== Coiled-coil domain-containing protein 9 (Ccdc9), Mus musculus [Q8VC31] ==

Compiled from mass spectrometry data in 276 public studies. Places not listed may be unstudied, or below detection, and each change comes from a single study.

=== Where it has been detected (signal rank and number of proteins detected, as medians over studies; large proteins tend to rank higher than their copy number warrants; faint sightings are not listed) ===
- naive CD4+ T cells | no. 800 of 4200 (2 studies, 710 to 880)
- MH22a cells | no. 1000 of 6300 (1 study)
- induced regulatory T cells | no. 860 of 3800 (1 study)
- bone marrow inflammatory monocytes | no. 1300 of 6700 (1 study)
- BMA3.1A7 cells | no. 1200 of 5500 (1 study)
- retina | no. 1200 of 5800 (5 studies, 600 to 3600)
- activated CD4+ T cells | no. 1100 of 4600 (2 studies, 820 to 1400)
- E0771 cells | no. 1300 of 6000 (1 study)
- peritoneal mast cells | no. 1200 of 4700 (1 study)
- lung adenocarcinoma cells | no. 1400 of 5500 (1 study)
- visceral adipose tissue | no. 1500 of 6300 (2 studies, 1400 to 1600)
- J774A.1 cells | no. 1600 of 5900 (1 study)
- subcutaneous adipose tissue | no. 1800 of 6200 (2 studies, 1700 to 1800)
- CLU177 cells | no. 1500 of 4100 (1 study)
- mIMCD3 cells | no. 1800 of 5400 (1 study)
- mast cells | no. 2000 of 6600 (1 study)
- BV-2 cells | no. 1900 of 6200 (3 studies, 1300 to 3200)
- RAW264.7 cells (Mus musculus with Streptococcus suis) | no. 1300 of 2800 (1 study)
- pancreatic cancer cells | no. 2100 of 7100 (1 study)
- RAW264.7 cells | no. 1800 of 4900 (3 studies, 1500 to 3100)
- paw skin | no. 2200 of 6900 (2 studies, 1800 to 2500)
- activated splenocytes | no. 1900 of 5000 (1 study)
- leukemia stem cells | no. 2100 of 6100 (2 studies, 1800 to 2500)
- intestine | no. 2400 of 7600 (3 studies, 2100 to 2600)
- blastocyst | no. 2000 of 5200 (2 studies, 1500 to 2500)
- lymph node T cells | no. 2400 of 7000 (1 study)
- neuroblastoma tumor | no. 2700 of 8200 (2 studies, 2200 to 3100)
- immortalized bone marrow-derived macrophages | no. 2100 of 5100 (3 studies, 1200 to 2800)
- diaphragm | no. 2300 of 6100 (1 study)
- NIH-3T3 cells | no. 2300 of 5700 (5 studies, 2000 to 3300)
- IMG microglial cells | no. 2800 of 7700 (2 studies, 2600 to 2900)
- glomeruli | no. 3100 of 9700 (1 study)
- femur | no. 2500 of 6200 (1 study)
- liver sinusoidal endothelial cells | no. 2600 of 6500 (1 study)
- spleen | no. 2900 of 8100 (7 studies, 2500 to 5500)
- Neuro-2a cells | no. 2700 of 7200 (2 studies, 1700 to 3700)
- colon | no. 2900 of 8200 (4 studies, 1700 to 4900)
- peritoneal exudate cells | no. 2200 of 4700 (1 study)
- proximal colon | no. 2500 of 5900 (1 study)
- posterior presomitic mesoderm | no. 2800 of 7400 (1 study)
- podocytes | no. 2800 of 7400 (1 study)
- hepatoma cells | no. 3000 of 8600 (1 study)
- oocytes | no. 2300 of 4700 (2 studies, 2200 to 2400)
- distal colon | no. 2600 of 6000 (1 study)
- Paneth cells (Mus musculus with Salmonella enterica) | no. 2300 of 4600 (1 study)
- peritoneal macrophages | no. 2800 of 6800 (1 study)
- muscle | no. 2000 of 3500 (1 study)
- naive CD8+ T cells | no. 2300 of 4700 (2 studies, 2200 to 2500)
- pelvis | no. 2700 of 6100 (1 study)
- Paneth cells | no. 2300 of 4600 (1 study)
- microglia | no. 2800 of 6700 (6 studies, 390 to 3300)
- thymus | no. 3100 of 8000 (1 study)
- fibroblasts | no. 3100 of 7900 (1 study)
- CD8+ T cells | no. 2900 of 6700 (11 studies, middle half 2400 to 3300)
- skeletal muscle | no. 2500 of 5100 (4 studies, 1800 to 3500)
- ML-1 cells | no. 3000 of 7000 (1 study)
- anterior presomitic mesoderm | no. 3100 of 7500 (1 study)
- T cells | no. 3100 of 7400 (1 study)
- brain endothelial cells | no. 2000 of 3100 (1 study)
- somites | no. 3100 of 7500 (1 study)
- striatum | no. 3200 of 7800 (3 studies, 2500 to 5000)
- spleen B cells | no. 2800 of 5900 (2 studies, 2500 to 3100)
- testis | no. 3400 of 8500 (4 studies, 2300 to 5700)
- muscle stem cells | no. 3100 of 6900 (1 study)
- midbrain | no. 2600 of 5100 (1 study)
- MEF cells | no. 2700 of 5100 (1 study)
- mini-oocytes | no. 2900 of 6000 (1 study)
- marginal zone B cells | no. 2600 of 4900 (1 study)
- splenic marginal zone B cells | no. 2600 of 4900 (1 study)
- spinal cord macrophages | no. 3500 of 8400 (1 study)
- large intestine | no. 3200 of 7300 (1 study)
- Th2 cells | no. 3200 of 7200 (2 studies, 3000 to 3500)
- late 2-cell embryo | no. 2800 of 5200 (2 studies, 2600 to 2900)
- cerebral cortex | no. 3200 of 6800 (7 studies, 1300 to 4300)
- forearm bone | no. 3100 of 6400 (1 study)
- quadriceps muscle | no. 2200 of 3100 (1 study)
- sciatic nerve | no. 3300 of 7000 (3 studies, 3100 to 3300)
- ileum | no. 3100 of 6100 (1 study)
- embryo | no. 2900 of 5400 (2 studies, 2500 to 3200)
- CD4+ T cells | no. 3300 of 7100 (6 studies, 280 to 4100)
- liver | no. 3100 of 6300 (28 studies, middle half 2400 to 3400)
- lung | no. 3300 of 7000 (9 studies, middle half 2600 to 3800)
- embryonic stem cells | no. 3000 of 5900 (14 studies, middle half 2700 to 3200)
- bone marrow-derived macrophages | no. 3100 of 6300 (6 studies, 1800 to 4000)
- kidney | no. 3300 of 6700 (8 studies, middle half 3000 to 4500)
- spermatocytes | no. 3400 of 7000 (1 study)
- B cells | no. 3300 of 6800 (2 studies, 2800 to 3900)
- cytotoxic T cells | no. 3300 of 6600 (5 studies, 2600 to 4200)
- Th17 cells | no. 3200 of 6000 (1 study)
- cerebellum | no. 3300 of 6500 (4 studies, 3100 to 3800)
- embryonic fibroblasts | no. 3400 of 6700 (11 studies, middle half 2700 to 4100)
- soleus muscle | no. 2800 of 4500 (2 studies, 2700 to 2900)
- neural retina | no. 3300 of 6200 (2 studies, 3000 to 3700)
- MII oocytes | no. 3100 of 5200 (2 studies, 2800 to 3300)
- head | no. 3200 of 5800 (1 study)
- bone marrow neutrophils | no. 2800 of 4200 (1 study)
- aorta | no. 2800 of 4400 (3 studies, 2100 to 3300)
- pancreatic islets | no. 3300 of 5900 (3 studies, 3200 to 3300)
- colon epithelium (Mus musculus with Citrobacter rodentium) | no. 3400 of 6300 (1 study)
- skin fibroblasts | no. 3100 of 5400 (1 study)
- MutuDC cells | no. 3400 of 6400 (1 study)
- stomach | no. 3800 of 7700 (2 studies, 3600 to 3900)
- small intestine epithelium | no. 3000 of 4900 (1 study)
- late 1-cell embryo | no. 3100 of 5200 (2 studies, 3000 to 3200)
- Ba/F3 cells | no. 3300 of 5700 (1 study)
- spermatogonia | no. 3300 of 5900 (2 studies, 2600 to 4000)
- activated B cells | no. 3800 of 7800 (2 studies, 2600 to 5100)
- glomerulus | no. 3400 of 6300 (3 studies, 1800 to 4400)
- AML cells | no. 3300 of 5600 (1 study)
- cortical neurons | no. 3600 of 6900 (3 studies, 2000 to 3700)
- blood progenitor cells | no. 4000 of 8300 (1 study)
- cultured microglia | no. 3700 of 7000 (1 study)
- spinal cord stem cell cultures | no. 3900 of 7700 (1 study)
- round spermatids | no. 3700 of 7000 (1 study)
- brain | no. 3800 of 7200 (14 studies, middle half 2900 to 4500)
- thalamus | no. 4200 of 8800 (1 study)
- kidney glomerulus | no. 4200 of 8800 (1 study)
- hepatocytes | no. 4000 of 7600 (3 studies, 990 to 4600)
- small cell lung cancer cells | no. 3400 of 5700 (1 study)
- tenocytes | no. 3600 of 6200 (1 study)
- pancreas | no. 4000 of 7400 (2 studies, 3200 to 4800)
- dorsal root ganglion | no. 4300 of 8800 (2 studies, 4300 to 4400)
- heart | no. 3200 of 4700 (5 studies, 2100 to 4500)
- Hepa 1-6 cells | no. 3600 of 6100 (2 studies, 1900 to 5400)
- gastruloids | no. 3300 of 5000 (1 study)
- C2C12 cells | no. 4000 of 7200 (1 study)
- heart left ventricle | no. 3400 of 5100 (1 study)
- colon epithelial cells | no. 3900 of 6800 (1 study)
- γδT17 cells | no. 3700 of 6100 (1 study)
- intestinal epithelial cells | no. 4100 of 7300 (1 study)
- prefrontal cortex | no. 3600 of 5700 (2 studies, 3200 to 4000)
- hippocampus | no. 4000 of 7000 (6 studies, 2600 to 4500)
- small intestine | no. 3500 of 5200 (1 study)
- thoracic aorta | no. 4300 of 7900 (1 study)
- cancer-associated fibroblasts | no. 3600 of 5500 (1 study)
- gonadal white adipocytes | no. 4200 of 7600 (1 study)
- neocortex | no. 3500 of 5100 (1 study)
- blood myeloid cells | no. 3800 of 6000 (1 study)
- adipose tissue | no. 4000 of 6500 (1 study)
- splenic red pulp macrophages | no. 4000 of 6400 (1 study)
- LM3 cells | no. 3800 of 5800 (1 study)
- astrocytes | no. 4000 of 6100 (1 study)
- hematopoietic progenitor cells | no. 4100 of 6600 (1 study)
- cardiac outflow tract | no. 4000 of 6200 (1 study)
- ovary | no. 4300 of 6900 (2 studies, 3800 to 4700)
- hypothalamus | no. 4100 of 6000 (1 study)
- subcutaneous white adipose tissue | no. 4500 of 7100 (2 studies, 4200 to 4700)
- CGR8 cells | no. 4200 of 6000 (1 study)
- primary neurons | no. 5200 of 9200 (1 study)
- B16-F10 cells | no. 4800 of 7400 (1 study)
- forebrain | no. 4900 of 7600 (1 study)
- MIN6 cells | no. 5600 of 8300 (1 study)

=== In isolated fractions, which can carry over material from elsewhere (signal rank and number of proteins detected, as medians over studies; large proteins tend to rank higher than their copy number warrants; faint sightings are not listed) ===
- bone marrow, membranes | no. 1800 of 8500 (1 study)

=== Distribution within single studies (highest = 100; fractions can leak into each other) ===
- liver 100, kidney 89, large intestine 78, lung 70, down to bone marrow 26
- paw skin 100, sciatic nerve 68, dorsal root ganglion 45, dorsal spinal cord 24
- fractions of neural stem cells: cytosol 100, whole 60, nucleus 48

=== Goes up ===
- activated vs naive [primary B cells from mouse lymph nodes]: 1.8× (n=3)
- day 3 vs day 0 of reprogramming, wild-type [mouse embryonic fibroblasts and early iPSC colonies during reprogramming with Yamanaka factors]: 2.3× (n=3)
- day 3 vs day 0 of reprogramming, CYLD-deficient [mouse embryonic fibroblasts and early iPSC colonies during reprogramming with Yamanaka factors]: 1.9× (n=3)
- 48 h of epiblast-like cell induction vs untreated [mouse embryonic stem cells (E14TG2a) differentiated towards epiblast-like cells]: 1.6× (n=4)
- 72 h of epiblast-like cell induction vs untreated [mouse embryonic stem cells (E14TG2a) differentiated towards epiblast-like cells]: 1.7× (n=4)
- muscle-specific Taz knockout vs wild type, both on high-fat control diet [gastrocnemius muscle of adult male mice]: 1.5× (n=5)
- medium from Atg7 knockout adipocytes vs medium from wild type adipocytes, both on high-fat diet [medium conditioned for 24 h by gonadal white adipose tissue adipocytes from high-fat-diet-fed mice]: 1.7× (n=4)
- wild-type Citrobacter rodentium infection vs uninfected [intestinal epithelial cells isolated from the colon of mice]: 1.8× (n=2)
- 30% caloric restriction vs ad libitum feeding, both with vehicle [kidney of adult male C57Bl6 mice]: quantified only in restriction + vehicle (n=5)
- C26 tumour-bearing cachexia vs PBS control, both vehicle-treated [liver of adult male CD2F1 mice]: 1.7× (n=4)
- 4F mini-oocytes (day 21) vs in vivo fully grown oocytes [oocyte-like cells (mini-oocytes) induced in culture from mouse embryonic stem cells vs fully grown oocytes collected from ovaries of mice]: 3.3× (n=3)
- 8F mini-oocytes (day 21) vs in vivo fully grown oocytes [oocyte-like cells (mini-oocytes) induced in culture from mouse embryonic stem cells vs fully grown oocytes collected from ovaries of mice]: 2.1× (n=3)
- early pachytene vs zygotene spermatocytes [sorted male germ cells from mouse testis]: 1.7× (n=3)

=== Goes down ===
- L-carnitine vs none, both under mTOR inhibitor for 2 days [single pre-implantation mouse embryos]: 1.6× (n=5)
- wild-type C. rodentium-attached cells (6 dpi) vs uninfected [EpCAM+ colonic epithelial cells sorted from distal colon of C57BL/6 mice]: 2.3× (n=3)
- CRM12 C. rodentium-attached cells (6 dpi) vs uninfected [EpCAM+ colonic epithelial cells sorted from distal colon of C57BL/6 mice]: 2.4× (n=3)
- CYLD-deficient vs wild-type, day 3 of reprogramming [mouse embryonic fibroblasts and early iPSC colonies during reprogramming with Yamanaka factors]: 1.9× (n=3)
- CYLD-deficient vs wild-type, day 4 of reprogramming [mouse embryonic fibroblasts and early iPSC colonies during reprogramming with Yamanaka factors]: 1.6× (n=3)
- Pam3CSK4 (100 ng/mL, 6 h) vs untreated [immortalized bone-marrow-derived macrophages from mice]: 1.6× (n=3)
- Pam3CSK4 priming then transfected Kdo2-lipid A vs untreated [immortalized bone-marrow-derived macrophages from mice]: 1.7× (n=3)
- Pam3CSK4 priming then transfected lipid IVa vs untreated [immortalized bone-marrow-derived macrophages from mice]: 1.5× (n=3)
- osmotic stress (sucrose 450 mosm/L, 24 h) vs control medium, both mock transfected [mouse embryonic fibroblast (MEF) cells]: 1.7× (n=5)
- postnatal day 15 vs day 10 [oocytes isolated from mouse ovaries]: 2.2× (n=6)
- 24 h 2D culture of primary hepatocytes vs whole liver [primary hepatocytes isolated from liver of adult male C57BL/6NTac mice and 2D-cultured vs liver of adult male C57BL/6NTac mice]: 2× (n=8)
- zygotene vs leptotene spermatocytes [sorted male germ cells from mouse testis]: 1.7× (n=3)

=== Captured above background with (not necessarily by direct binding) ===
- UV cross-linked vs non-cross-linked, wild type [RNA-bound peptides from brain cells of 12-week-old wild-type and R6/2 Huntington's disease model mice]: quantified only in WT UV (n=5)
- UV cross-linked vs non-cross-linked, R6/2 model [RNA-bound peptides from brain cells of 12-week-old wild-type and R6/2 Huntington's disease model mice]: quantified only in HD UV (n=5)
- APEX2-CDK3 proximity labeling vs control AAV [biotin-phenol proximity-labeled streptavidin pull-downs from AAV-infected primary mouse cortical neurons]: quantified only in APEX2-CDK3 (n=3)
- FLAG-Eif4a2 isoform 1 pull-down vs empty FLAG vector [anti-FLAG pull-downs from Eif4a2-knockout mouse embryonic stem cells]: quantified only in Eif4a2 iso1 (n=3)
- UV-crosslinked vs non-crosslinked oligo-dT pull-down, normoxia [oligo-dT pull-downs of mRNA-bound proteins from mouse mIMCD-3 cells]: 4.3× (n=4)
- wild-type SFPQ pull-down vs empty vector [co-immunoprecipitations from mouse N2A cells expressing HA-tagged human SFPQ variants or empty vector]: 2.3× (n=4)

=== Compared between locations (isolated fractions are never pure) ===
- dorsal spinal cord vs dorsal root ganglia [Mus musculus]: 1.8× lower (n=6)
- nucleus vs cytosol [mouse neural stem cells]: 2.1× lower (n=4)
- outer nuclear layer vs photoreceptor segments, in control mice [Mus musculus]: 1.5× lower (n=6)

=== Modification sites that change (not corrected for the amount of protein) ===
- S348 phosphorylation (Q8VC31): TrkC D240A;D242A knock-in vs wild type [cortex of 4-6 week-old mice]: 1.6× higher (n=4)
- S348 phosphorylation (Q8VC31): norepinephrine (30 min) vs untreated [isolated pancreatic islets of mice]: 1.4× lower (n=3)
- S58 phosphorylation (Q8VC31): high KCl (56 mM, 5 min) vs low KCl (5.6 mM, 5 min) [cultured hippocampal neurons from mouse embryos (DIV21)]: 1.6× higher (n=4)